Rell1 (RELT-like protein 1), Mus musculus

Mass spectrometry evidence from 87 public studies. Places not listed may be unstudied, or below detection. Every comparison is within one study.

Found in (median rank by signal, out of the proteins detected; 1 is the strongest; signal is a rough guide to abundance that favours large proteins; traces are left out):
* nucleus pulposus | no. 780 of 4300 (1 study)
* Hepa 1-6 cells | no. 1400 of 6100 (2 studies, 370 to 2500)
* pancreas | no. 1500 of 4200 (2 studies, 260 to 2700)
* liver-recruited macrophages | no. 1900 of 4600 (1 study)
* LM3 cells | no. 2400 of 5800 (1 study)
* mast cells | no. 2700 of 6600 (1 study)
* pancreatic cancer cells | no. 2800 of 7100 (1 study)
* posterior presomitic mesoderm | no. 3000 of 7400 (1 study)
* spinal cord stem cell cultures | no. 3100 of 7700 (1 study)
* immortalized bone marrow-derived macrophages | no. 2600 of 4900 (1 study)
* sciatic nerve | no. 3300 of 7000 (3 studies, 580 to 3900)
* embryonic stem cells | no. 2700 of 4800 (4 studies, 1600 to 4100)
* glomerulus | no. 3100 of 6200 (2 studies, 2600 to 3700)
* liver endothelial cells | no. 2700 of 4100 (1 study)
* embryonic fibroblasts | no. 3800 of 8200 (5 studies, 980 to 4800)
* muscle stem cells | no. 3300 of 5900 (2 studies, 2500 to 4000)
* visceral adipose tissue | no. 4100 of 8700 (1 study)
* small cell lung cancer cells | no. 3300 of 5700 (1 study)
* C2C12 cells | no. 3700 of 7200 (1 study)
* kidney | no. 3600 of 6800 (3 studies, 3000 to 7200)
* subcutaneous adipose tissue | no. 4200 of 8700 (1 study)
* pancreatic cancer organoids | no. 3200 of 5100 (1 study)
* mIMCD3 cells | no. 3300 of 5400 (1 study)
* kidney glomerulus | no. 4200 of 8800 (1 study)
* liver | no. 4100 of 7400 (4 studies, 1700 to 7200)
* anterior presomitic mesoderm | no. 4100 of 7500 (1 study)
* colon epithelial cells | no. 4000 of 6800 (3 studies, 3200 to 4200)
* liver sinusoidal endothelial cells | no. 3900 of 6500 (1 study)
* brown adipose tissue | no. 4400 of 7900 (1 study)
* dorsal root ganglion | no. 4300 of 7600 (2 studies, 2500 to 6200)
* hepatoma cells | no. 4700 of 8600 (1 study)
* cultured microglia | no. 4600 of 7000 (1 study)
* primary neurons | no. 5300 of 9200 (1 study)
* stomach | no. 4900 of 7700 (1 study)
* BV-2 cells | no. 5000 of 8100 (1 study)
* thalamus | no. 5200 of 8800 (1 study)
* brain endothelial cells | no. 4800 of 7200 (1 study)
* B16-F10 cells | no. 5000 of 7400 (1 study)
* bone marrow-derived macrophages | no. 5300 of 8000 (2 studies, 5100 to 5500)
* somites | no. 5200 of 7500 (1 study)
* brain | no. 5600 of 8400 (2 studies, 4700 to 6600)
* spinal cord macrophages | no. 5700 of 8400 (1 study)
* lung | no. 5800 of 8400 (3 studies, 3500 to 6300)
* glomeruli | no. 6400 of 9700 (1 study)

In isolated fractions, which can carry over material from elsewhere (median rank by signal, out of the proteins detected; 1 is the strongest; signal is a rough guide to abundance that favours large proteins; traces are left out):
* TKE2 cells, extracellular vesicles | no. 140 of 1200 (1 study)
* B16-F1 cells, extracellular vesicles | no. 210 of 1500 (1 study)
* pancreatic cancer cells, cell surface | no. 160 of 590 (1 study)
* B16-F1R2 cells, extracellular vesicles | no. 320 of 1500 (1 study)
* GT1-7 cells, light organelle pellet | no. 500 of 3500 (1 study)
* B16-F10 cells, extracellular vesicles | no. 420 of 1400 (2 studies, 380 to 450)
* GT1-7 cells, mitochondria | no. 720 of 3400 (1 study)

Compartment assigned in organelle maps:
* plasma membrane | liver, E14TG2a cells

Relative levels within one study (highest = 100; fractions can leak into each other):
* posterior presomitic mesoderm 100, anterior presomitic mesoderm 45, somites 21
* fractions of 4T1 cells: small extracellular vesicles 100, motile vesicles 53, blebbisomes 43, large extracellular vesicles 39, down to 2800 g pellet 25

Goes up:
* brain of C57BL/6J mice | 4 weeks vs 1 week of age | 2.7-fold (n=9)
* kidney of male mice | ischemia-reperfusion injury vs sham, both on methionine-deprived diet | 2.1-fold (n=3)
* mouse kidney medullary (KM) cells | ethanol vs untreated, in wild-type cells | quantified only in WT EtOH (n=3)
* liver of male C57BL/6 mice | CCl4 vs olive oil control | 1.4-fold (n=3)
* cultured primary mouse mast cells | IL-4 vs untreated | 1.6-fold (n=4)
* mouse embryonic fibroblast (MEF) cells | osmotic stress (sucrose 450 mosm/L, 24 h) vs control medium, both mock transfected | 4.4-fold (n=5)
* mouse embryonic fibroblast (MEF) cells | osmotic stress (sucrose 450 mosm/L, 24 h) vs control medium, both Bpgm knockdown | 4-fold (n=5)
* CD11b-positive microglia isolated from cerebrum of mice | APP NL-G-F knock-in vs wild type, 12 months old | 4-fold (n=3)

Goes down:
* membrane fraction of bone marrow cells from INR leukemic mice cultured ex vivo | methyl beta-cyclodextrin (6 h) vs vehicle | 1.5-fold (n=3)
* EpCAM+ colonic epithelial cells sorted from distal colon of C57BL/6 mice | wild-type C. rodentium-attached cells (6 dpi) vs uninfected | 1.5-fold (n=3)
* EpCAM+ colonic epithelial cells sorted from distal colon of C57BL/6 mice | CRM12 C. rodentium-attached cells (6 dpi) vs uninfected | 1.3-fold (n=3)
* epiblast-like cells differentiated for 48 h from mouse J1 embryonic stem cells vs naive mouse J1 embryonic stem cells cultured in 2i/LIF | epiblast-like cells (48 h differentiation) vs naive embryonic stem cells, both wild type | 2.1-fold (n=3)
* immortalized adult-derived mouse microglial (IMG) cells | LPS (24 h) vs untreated, in wild type cells | 1.7-fold (n=3)
* cultured primary mouse mast cells | IgE and IL-33 vs untreated | 1.6-fold (n=4)
* mouse MH22a hepatoma cells | tirapazamine-resistant subline (kept in 5 µM tirapazamine) vs parental line | 1.3-fold (n=3)
* primary hepatocytes isolated from liver of adult male C57BL/6NTac mice and 2D-cultured vs liver of adult male C57BL/6NTac mice | 24 h 2D culture of primary hepatocytes vs whole liver | quantified only in Liver (n=8)
* in vitro-expanded IL-17-producing γδ T cells from mouse lymph nodes | IL-1β and IL-23 (psoriatic) vs IL-7 alone (homeostatic) | 1.6-fold (n=12)

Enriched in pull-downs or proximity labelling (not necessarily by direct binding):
* streptavidin pull-downs of biotinylated proteins from cortex of adult mice with astrocyte-specific AAV expression | astrocyte TurboID pull-down vs tdTomato control pull-down, both LPS-injected | quantified only in TurboID LPS (n=3)
* biotinylated proteins captured from hippocampal CA1 pyramidal neurons of mice | PSD95 intrabody-TurboID vs control TurboID, wild-type mice, 1 month | 2.8-fold (n=4)
* biotinylated proteins captured from hippocampal CA1 of mice | PSD95-TurboID in stratum radiatum vs control TurboID | quantified only in Stratum radiatum (n=4)
* streptavidin pull-downs from biotin-labelled mouse IMCD3 cells | cilia-targeted BioID2 vs BioID2 alone, both wild type | 2-fold (n=6, technical repeats)

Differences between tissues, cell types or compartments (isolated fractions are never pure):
* Mus musculus nuclear extract | lung vs liver, ZT7 | 2.5-fold higher (n=3)

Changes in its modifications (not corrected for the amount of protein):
* S110 phosphorylation (Q8K2J7): cortex of 4-6 week-old mice | TrkC D240A;D242A knock-in vs wild type | 1.4-fold lower (n=4)
* S110 phosphorylation (Q8K2J7): mouse embryonic stem cells (E14TG2a) differentiated towards epiblast-like cells | 72 h of epiblast-like cell induction vs untreated | 3.1-fold lower (n=4)
* S158 phosphorylation (Q8K2J7): mouse Ba/F3 pro-B cells expressing JAK2 | EPO vs untreated, wild-type JAK2 | 2.1-fold higher (n=4)
* S158 phosphorylation (UID124028): mouse IB10 embryonic stem cells | 0.1 Gy X-rays vs unirradiated, 24 h after irradiation | 2.2-fold higher (n=6)
* S158 and/or S162 phosphorylation (Q8K2J7): quiescent primary lung fibroblasts from mice, grown to confluence in culture | 450 mOsm/l medium vs 350 mOsm/l control, both at 37 °C | 1.3-fold lower (n=2)
* S158 and/or S162 phosphorylation (Q8K2J7): quiescent primary lung fibroblasts from mice, grown to confluence in culture | 32 °C vs 37 °C, both in 350 mOsm/l medium | 1.4-fold lower (n=2)
* S162 phosphorylation (Q8K2J7): mouse Ba/F3 pro-B cells expressing JAK2 | JAK2 V617F vs wild-type JAK2, both untreated | 4.7-fold higher (n=4)
* S162 phosphorylation (UID124029): mouse IB10 embryonic stem cells | 0.1 Gy X-rays vs unirradiated, 24 h after irradiation | 2.2-fold higher (n=6)
* S167 phosphorylation (Q8K2J7): mouse embryonic stem cells (E14TG2a) differentiated towards epiblast-like cells | 5 min of epiblast-like cell induction vs untreated | 6.7-fold higher (n=4)
* S245 phosphorylation (Q8K2J7): ULK1/ULK2 double knockout mouse embryonic fibroblasts | HBSS starvation (1 h) vs fed DMEM, in ULK1-re-expressing cells | 1.9-fold lower (n=5)
* S245 phosphorylation (UID124033): mouse IB10 embryonic stem cells | 0.1 Gy X-rays vs unirradiated, 0.5 h after irradiation | 1.9-fold lower (n=6)
* S248 phosphorylation (UID124034): mouse IB10 embryonic stem cells | 0.1 Gy X-rays vs unirradiated, 0.5 h after irradiation | 1.9-fold lower (n=6)